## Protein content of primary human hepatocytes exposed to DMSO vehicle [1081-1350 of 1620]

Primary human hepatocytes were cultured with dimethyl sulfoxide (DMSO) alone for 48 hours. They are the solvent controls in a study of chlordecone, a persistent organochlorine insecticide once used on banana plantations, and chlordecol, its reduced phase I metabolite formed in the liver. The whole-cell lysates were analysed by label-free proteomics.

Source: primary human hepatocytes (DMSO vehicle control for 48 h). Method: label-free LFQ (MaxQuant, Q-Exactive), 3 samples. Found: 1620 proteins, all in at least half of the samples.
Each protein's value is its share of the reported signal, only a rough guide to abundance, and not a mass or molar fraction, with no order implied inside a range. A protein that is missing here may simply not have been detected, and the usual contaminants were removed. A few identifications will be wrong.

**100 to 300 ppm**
Gene name	Accession	Description
ACOX3	O15254	Peroxisomal acyl-coenzyme A oxidase 3
ALDH16A1	Q8IZ83	Aldehyde dehydrogenase family 16 member A1
DPP3	Q9NY33	Dipeptidyl peptidase 3
EML4	Q9HC35	Echinoderm microtubule-associated protein-like 4
FAM114A1	Q8IWE2	Protein NOXP20
FARSB	Q9NSD9	Phenylalanine--tRNA ligase beta subunit
FN3K	Q9H479	Fructosamine-3-kinase
NAPA	P54920	Alpha-soluble NSF attachment protein
PMM2	O15305	Phosphomannomutase 2
PRKAR2A	P13861	cAMP-dependent protein kinase type II-alpha regulatory subunit
RAB18	Q9NP72	Ras-related protein Rab-18
SDSL	Q96GA7	Serine dehydratase-like
SLC25A42	Q86VD7	Mitochondrial coenzyme A transporter SLC25A42
SPCS3	P61009	Signal peptidase complex subunit 3
THNSL1	Q8IYQ7	Threonine synthase-like 1
UAP1	Q16222	UDP-N-acetylhexosamine pyrophosphorylase

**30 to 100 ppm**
Gene	Accession	Description
ABCC2	Q92887	ATP-binding cassette sub-family C member 2
ABCF1	Q8NE71	ATP-binding cassette sub-family F member 1
ACACB	O00763	Acetyl-CoA carboxylase 2
ACAD10	Q6JQN1	Acyl-CoA dehydrogenase family member 10
ACAD9	Q9H845	Complex I assembly factor ACAD9, mitochondrial
ACADL	P28330	Long-chain specific acyl-CoA dehydrogenase, mitochondrial
ADSL	P30566	Adenylosuccinate lyase
AFG3L2	Q9Y4W6	Mitochondrial inner membrane m-AAA protease component AFG3L2
AFMID	Q63HM1	Kynurenine formamidase
AGPS	O00116	Alkyldihydroxyacetonephosphate synthase, peroxisomal
AIMP2	Q13155	Aminoacyl tRNA synthase complex-interacting multifunctional protein 2
ALCAM	Q13740	CD166 antigen
ALDH18A1	P54886	Delta-1-pyrroline-5-carboxylate synthase
AMACR	Q9UHK6	Alpha-methylacyl-CoA racemase
AMT	P48728	Aminomethyltransferase, mitochondrial
AP1B1	Q10567	AP-1 complex subunit beta-1
AP1M1	Q9BXS5	AP-1 complex subunit mu-1
AP2A2	O94973	AP-2 complex subunit alpha-2
APOB	P04114	Apolipoprotein B-100
APOOL	Q6UXV4	MICOS complex subunit MIC27
ARL6IP5	O75915	PRA1 family protein 3
ARMC1	Q9NVT9	Armadillo repeat-containing protein 1
ARMT1	Q9H993	Damage-control phosphatase ARMT1
ARPC2	O15144	Actin-related protein 2/3 complex subunit 2
ASMTL	O95671	Probable bifunctional dTTP/UTP pyrophosphatase/methyltransferase protein
ASPH	Q12797	Aspartyl/asparaginyl beta-hydroxylase
ATL3	Q6DD88	Atlastin-3
ATP6V1E1/ATP6V1E2	P36543	V-type proton ATPase subunit E 1
AUH	Q13825	Methylglutaconyl-CoA hydratase, mitochondrial
AZGP1	P25311	Zinc-alpha-2-glycoprotein
BAX	Q07812	Apoptosis regulator BAX
BID	P55957	BH3-interacting domain death agonist
BPNT1	O95861	3'(2'),5'-bisphosphate nucleotidase 1
BZW1	Q7L1Q6	eIF5-mimic protein 2
CAMK2D/CAMK2G/CAMK2B	Q13557	Calcium/calmodulin-dependent protein kinase type II subunit delta
CAPN2	P17655	Calpain-2 catalytic subunit
CBX3	Q13185	Chromobox protein homolog 3
CCDC124	Q96CT7	Coiled-coil domain-containing protein 124
CCDC47	Q96A33	PAT complex subunit CCDC47
CD9	P21926	CD9 antigen
CERS2	Q96G23	Ceramide synthase 2
CHCHD3	Q9NX63	MICOS complex subunit MIC19
CISD3	P0C7P0	CDGSH iron-sulfur domain-containing protein 3, mitochondrial
CLIC4	Q9Y696	Chloride intracellular channel protein 4
CLNS1A	P54105	Methylosome subunit pICln
CLTA	P09496	Clathrin light chain A
CLU	P10909	Clusterin
CLUH	O75153	Clustered mitochondria protein homolog
CMAS	Q8NFW8	N-acylneuraminate cytidylyltransferase
CNBP	P62633	CCHC-type zinc finger nucleic acid binding protein
COQ9	O75208	Ubiquinone biosynthesis protein COQ9, mitochondrial
COX20	Q5RI15	Cytochrome c oxidase assembly protein COX20, mitochondrial
CP	P00450	Ceruloplasmin
CSDE1	O75534	Cold shock domain-containing protein E1
CSE1L	P55060	Exportin-2
CSNK2A1/CSNK2A3	P68400	Casein kinase II subunit alpha
CSNK2B	P67870	Casein kinase II subunit beta
CTNNB1	P35222	Catenin beta-1
CTNND1	O60716	Catenin delta-1
CTSA	P10619	Lysosomal protective protein
CTSL	P07711	Procathepsin L
CYP2A6/CYP2A13	P11509	Cytochrome P450 2A6
CYP51A1	Q16850	Lanosterol 14-alpha demethylase
DAZAP1	Q96EP5	DAZ-associated protein 1
DBNL	Q9UJU6	Drebrin-like protein
DCTN1	Q14203	Dynactin subunit 1
DCTN2	Q13561	Dynactin subunit 2
DDB1	Q16531	DNA damage-binding protein 1
DDRGK1	Q96HY6	DDRGK domain-containing protein 1
DDX1	Q92499	ATP-dependent RNA helicase DDX1
DDX39B/DDX39A	Q13838	Spliceosome RNA helicase DDX39B
DECR2	Q9NUI1	Peroxisomal 2,4-dienoyl-CoA reductase [(3E)-enoyl-CoA-producing]
DHCR24	Q15392	Delta(24)-sterol reductase
DIABLO	Q9NR28	Diablo IAP-binding mitochondrial protein
DIAPH1	O60610	Protein diaphanous homolog 1
DPM1	O60762	Dolichol-phosphate mannosyltransferase subunit 1
DPP4	P27487	Dipeptidyl peptidase 4
DPYD	Q12882	Dihydropyrimidine dehydrogenase [NADP(+)]
DUSP3	P51452	Dual specificity protein phosphatase 3
EDF1	O60869	Endothelial differentiation-related factor 1
EHD4	Q9H223	EH domain-containing protein 4
EIF1	P41567	Eukaryotic translation initiation factor 1
EIF3D	O15371	Eukaryotic translation initiation factor 3 subunit D
EIF3G	O75821	Eukaryotic translation initiation factor 3 subunit G
EIF3H	O15372	Eukaryotic translation initiation factor 3 subunit H
EIF3K	Q9UBQ5	Eukaryotic translation initiation factor 3 subunit K
EIF5	P55010	Eukaryotic translation initiation factor 5
ENOPH1	Q9UHY7	Enolase-phosphatase E1
ENPP1	P22413	Ectonucleotide pyrophosphatase/phosphodiesterase family member 1
F11R	Q9Y624	Junctional adhesion molecule A
FARSA	Q9Y285	Phenylalanine--tRNA ligase alpha subunit
FBXO2	Q9UK22	F-box only protein 2
FGB	P02675	Fibrinogen beta chain
FGGY	Q96C11	FGGY carbohydrate kinase domain-containing protein
FKBP4	Q02790	Peptidyl-prolyl cis-trans isomerase FKBP4
FUBP1	Q96AE4	Far upstream element-binding protein 1
FUCA1	P04066	Tissue alpha-L-fucosidase
G3BP1	Q13283	Ras GTPase-activating protein-binding protein 1
GC	P02774	Vitamin D-binding protein
GCN1	Q92616	Stalled ribosome sensor GCN1
GFPT1	Q06210	Glutamine--fructose-6-phosphate aminotransferase [isomerizing] 1
GGCT	O75223	Gamma-glutamylcyclotransferase
GLB1	P16278	Beta-galactosidase
GLRX5	Q86SX6	Glutaredoxin-related protein 5, mitochondrial
GLUL	P15104	Glutamine synthetase
GMPPB	Q9Y5P6	Mannose-1-phosphate guanylyltransferase catalytic subunit beta
GMPR2	Q9P2T1	GMP reductase 2
GNB2/GNB4	P62879	Guanine nucleotide-binding protein G(I)/G(S)/G(T) subunit beta-2
GNE	Q9Y223	Bifunctional UDP-N-acetylglucosamine 2-epimerase/N-acetylmannosamine kinase
H2AC20/H2AC18	Q16777	Histone H2A type 2-C
HACD3	Q9P035	Very-long-chain (3R)-3-hydroxyacyl-CoA dehydratase 3
HACL1	Q9UJ83	2-hydroxyacyl-CoA lyase 1
HAL	P42357	Histidine ammonia-lyase
HARS1	P12081	Histidine--tRNA ligase, cytoplasmic
HDAC6	Q9UBN7	Protein deacetylase HDAC6
HEBP2	Q9Y5Z4	Heme-binding protein 2
HEXA	P06865	Beta-hexosaminidase subunit alpha
HIGD1A	Q9Y241	HIG1 domain family member 1A, mitochondrial
HIP1R	O75146	Huntingtin-interacting protein 1-related protein
HLA-B	P01889	HLA class I histocompatibility antigen, B alpha chain
HNRNPUL1	Q9BUJ2	Heterogeneous nuclear ribonucleoprotein U-like protein 1
HPRT1	P00492	Hypoxanthine-guanine phosphoribosyltransferase
HTATIP2	Q9BUP3	Protein HTATIP2
IARS1	P41252	Isoleucine--tRNA ligase, cytoplasmic
JPT2	Q9H910	Jupiter microtubule associated homolog 2
KPNB1	Q14974	Importin subunit beta-1
KRAS/HRAS/NRAS	P01116	GTPase KRas
LETM1	O95202	Mitochondrial proton/calcium exchanger protein
LPGAT1	Q92604	Acyl-CoA:lysophosphatidylglycerol acyltransferase 1
LPP	Q93052	Lipoma-preferred partner
LYPLAL1	Q5VWZ2	Lysophospholipase-like protein 1
M6PR	P20645	Cation-dependent mannose-6-phosphate receptor
MAPK1	P28482	Mitogen-activated protein kinase 1
MAT2A	P31153	S-adenosylmethionine synthase isoform type-2
MEMO1	Q9Y316	Protein MEMO1
MIX23	Q4VC31	Protein MIX23
MOGS	Q13724	Mannosyl-oligosaccharide glucosidase
MRPL12	P52815	Large ribosomal subunit protein bL12m
MT-ATP8	P03928	ATP synthase F(0) complex subunit 8
MTARC1	Q5VT66	Mitochondrial amidoxime-reducing component 1
MTCH1	Q9NZJ7	Mitochondrial carrier homolog 1
MTDH	Q86UE4	Protein LYRIC
MVD	P53602	Diphosphomevalonate decarboxylase
MYH14	Q7Z406	Myosin-14
NAP1L1	P55209	Nucleosome assembly protein 1-like 1
NAP1L4	Q99733	Nucleosome assembly protein 1-like 4
NAXD	Q8IW45	ATP-dependent (S)-NAD(P)H-hydrate dehydratase
NAXE	Q8NCW5	NAD(P)H-hydrate epimerase
NCLN	Q969V3	BOS complex subunit NCLN
NDUFA11	Q86Y39	NADH dehydrogenase [ubiquinone] 1 alpha subcomplex subunit 11
NDUFA2	O43678	NADH dehydrogenase [ubiquinone] 1 alpha subcomplex subunit 2
NDUFA7	O95182	NADH dehydrogenase [ubiquinone] 1 alpha subcomplex subunit 7
NDUFAB1	O14561	Acyl carrier protein, mitochondrial
NDUFB7	P17568	NADH dehydrogenase [ubiquinone] 1 beta subcomplex subunit 7
NDUFS4	O43181	NADH dehydrogenase [ubiquinone] iron-sulfur protein 4, mitochondrial
NOMO3/NOMO1/NOMO2	P69849	BOS complex subunit NOMO3
NPEPPS	P55786	Puromycin-sensitive aminopeptidase
NT5DC1	Q5TFE4	5'-nucleotidase domain-containing protein 1
NUDT9	Q9BW91	ADP-ribose pyrophosphatase, mitochondrial
OXSM	Q9NWU1	3-oxoacyl-[acyl-carrier-protein] synthase, mitochondrial
P4HA2	O15460	Prolyl 4-hydroxylase subunit alpha-2
PABPC4	Q13310	Polyadenylate-binding protein 4
PACSIN2	Q9UNF0	Protein kinase C and casein kinase substrate in neurons protein 2
PAFAH1B1	P43034	Platelet-activating factor acetylhydrolase IB subunit beta
PAK2/PAK3	Q13177	Serine/threonine-protein kinase PAK 2
PAPSS2	O95340	Bifunctional 3'-phosphoadenosine 5'-phosphosulfate synthase 2
PARP1	P09874	Poly [ADP-ribose] polymerase 1
PDCD5	O14737	Programmed cell death protein 5
PEF1	Q9UBV8	Peflin
PEX11B	O96011	Peroxisomal membrane protein 11B
PGAM5	Q96HS1	Serine/threonine-protein phosphatase PGAM5, mitochondrial
PHKA2	P46019	Phosphorylase b kinase regulatory subunit alpha, liver isoform
PHYHD1	Q5SRE7	Phytanoyl-CoA dioxygenase domain-containing protein 1
PIN1	Q13526	Peptidyl-prolyl cis-trans isomerase NIMA-interacting 1
PITPNB	P48739	Phosphatidylinositol transfer protein beta isoform
PITRM1	Q5JRX3	Presequence protease, mitochondrial
PLEC	Q15149	Plectin
POLDIP2	Q9Y2S7	Polymerase delta-interacting protein 2
PPP1R7	Q15435	Protein phosphatase 1 regulatory subunit 7
PRKAA1	Q13131	5'-AMP-activated protein kinase catalytic subunit alpha-1
PRKAB2	O43741	5'-AMP-activated protein kinase subunit beta-2
PRODH2	Q9UF12	Hydroxyproline dehydrogenase
PRPS2	P11908	Ribose-phosphate pyrophosphokinase 2
PRRC1	Q96M27	Protein PRRC1
PTGR2	Q8N8N7	Prostaglandin reductase 2
PTPN11	Q06124	Tyrosine-protein phosphatase non-receptor type 11
PTRH2	Q9Y3E5	Peptidyl-tRNA hydrolase 2, mitochondrial
RAB1B	Q9H0U4	Ras-related protein Rab-1B
RAB6A/RAB6B	P20340	Ras-related protein Rab-6A
RANBP1	P43487	Ran-specific GTPase-activating protein
RANGAP1	P46060	Ran GTPase-activating protein 1
RETSAT	Q6NUM9	All-trans-retinol 13,14-reductase
RHOB	P62745	Rho-related GTP-binding protein RhoB
RMDN3	Q96TC7	Regulator of microtubule dynamics protein 3
RPS20	P60866	Small ribosomal subunit protein uS10
RRAS2	P62070	Ras-related protein R-Ras2
RSU1	Q15404	Ras suppressor protein 1
RTN3	O95197	Reticulon-3
RTRAF	Q9Y224	RNA transcription, translation and transport factor protein
S100A11	P31949	Protein S100-A11
SAMM50	Q9Y512	Sorting and assembly machinery component 50 homolog
SAR1A	Q9NR31	Small COPII coat GTPase SAR1A
SCFD1	Q8WVM8	Sec1 family domain-containing protein 1
SDHC	Q99643	Succinate dehydrogenase cytochrome b560 subunit, mitochondrial
SEC11A/SEC11B	P67812	Signal peptidase complex catalytic subunit SEC11A
SERPINA3	P01011	Alpha-1-antichymotrypsin
SERPINB6	P35237	Serpin B6
SERPINB8/SERPINB9	P50452	Serpin B8
SERPINC1	P01008	Antithrombin-III
SERPINH1	P50454	Serpin H1
SF1	Q15637	Splicing factor 1
SFPQ	P23246	Splicing factor, proline- and glutamine-rich
SFXN2	Q96NB2	Sideroflexin-2
SFXN5	Q8TD22	Sideroflexin-5
SLC22A1	O15245	Solute carrier family 22 member 1
SLC25A18	Q9H1K4	Mitochondrial glutamate carrier 2
SLC25A22	Q9H936	Mitochondrial glutamate carrier 1
SLIRP	Q9GZT3	SRA stem-loop-interacting RNA-binding protein, mitochondrial
SNRPD3	P62318	Small nuclear ribonucleoprotein Sm D3
SQSTM1	Q13501	Sequestosome-1
SRP54	P61011	Signal recognition particle subunit SRP54
SRPRA	P08240	Signal recognition particle receptor subunit alpha
SSBP1	Q04837	Single-stranded DNA-binding protein, mitochondrial
STAT1	P42224	Signal transducer and activator of transcription 1-alpha/beta
STAT3	P40763	Signal transducer and activator of transcription 3
STRAP	Q9Y3F4	Serine-threonine kinase receptor-associated protein
SUCLA2	Q9P2R7	Succinate--CoA ligase [ADP-forming] subunit beta, mitochondrial
SULT1A2	P50226	Sulfotransferase 1A2
SUMF2	Q8NBJ7	Inactive C-alpha-formylglycine-generating enzyme 2
TFRC	P02786	Transferrin receptor protein 1
TMCO1	Q9UM00	Calcium load-activated calcium channel
TMX1	Q9H3N1	Thioredoxin-related transmembrane protein 1
TOM1	O60784	Target of Myb1 membrane trafficking protein
TPD52	P55327	Tumor protein D52
TPMT	P51580	Thiopurine S-methyltransferase
TPP2	P29144	Tripeptidyl-peptidase 2
TSTD1	Q8NFU3	Thiosulfate:glutathione sulfurtransferase
TWF1	Q12792	Twinfilin-1
TWF2	Q6IBS0	Twinfilin-2
UBA5	Q9GZZ9	Ubiquitin-like modifier-activating enzyme 5
UBE2K	P61086	Ubiquitin-conjugating enzyme E2 K
UBE2L3	P68036	Ubiquitin-conjugating enzyme E2 L3
UBE2V2	Q15819	Ubiquitin-conjugating enzyme E2 variant 2
UBXN1	Q04323	UBX domain-containing protein 1
UFC1	Q9Y3C8	Ubiquitin-fold modifier-conjugating enzyme 1
UGT1A3	P35503	UDP-glucuronosyltransferase 1A3
VASP	P50552	Vasodilator-stimulated phosphoprotein
VAT1	Q99536	Synaptic vesicle membrane protein VAT-1 homolog
VNN1	O95497	Pantetheinase
VPS29	Q9UBQ0	Vacuolar protein sorting-associated protein 29
VPS35	Q96QK1	Vacuolar protein sorting-associated protein 35
WARS1	P23381	Tryptophan--tRNA ligase, cytoplasmic
XYLB	O75191	Xylulose kinase
ZMPSTE24	O75844	CAAX prenyl protease 1 homolog